== Metabolites identified in retinas of vehicle-treated mouse pups with oxygen-induced retinopathy ==

Newborn C57BL/6J mice were kept in 75% oxygen from postnatal day 7 to 12 and then returned to room air. This causes retinal vessels to regress and then regrow abnormally, a model of retinopathy of prematurity. These pups received daily saline (PBS) injections into the abdomen from day 12 to 16, the control arm of a study testing serine supplementation. Both retinas of each animal were collected at day 17, when abnormal vessel growth peaks, and analysed by polar metabolomics.

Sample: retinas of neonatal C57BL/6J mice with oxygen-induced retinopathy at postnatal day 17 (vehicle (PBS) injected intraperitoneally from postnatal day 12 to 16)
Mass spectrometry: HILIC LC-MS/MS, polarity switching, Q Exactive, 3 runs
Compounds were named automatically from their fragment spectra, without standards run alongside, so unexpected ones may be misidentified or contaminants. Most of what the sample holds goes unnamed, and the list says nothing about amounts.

Carnosine [identified in 3 of 3 runs]
gamma-Glutamylglutamic acid [identified in 3 of 3 runs]
Glu-Gly [identified in 3 of 3 runs]
Nicotinamide [identified in 3 of 3 runs]
Pantothenic acid [identified in 3 of 3 runs]
Tryptophan [identified in 3 of 3 runs]
Adenosine [identified in 2 of 3 runs]
CAR 2:0 [identified in 2 of 3 runs]
Ergothioneine [identified in 2 of 3 runs]
Glutamine [identified in 2 of 3 runs]
Histidine [identified in 2 of 3 runs]
Urocanic acid [identified in 2 of 3 runs]

The identified compounds are mainly small polar metabolites, including amino acids such as glutamine, histidine and tryptophan, the histidine-containing dipeptide carnosine, and glutamate-containing dipeptides. Ergothioneine is made only by fungi and bacteria, so animals obtain it from the diet, here presumably through the dam's milk. Urocanic acid is the first product of histidine breakdown, and acetylcarnitine (CAR 2:0) carries acetyl groups in and out of mitochondria.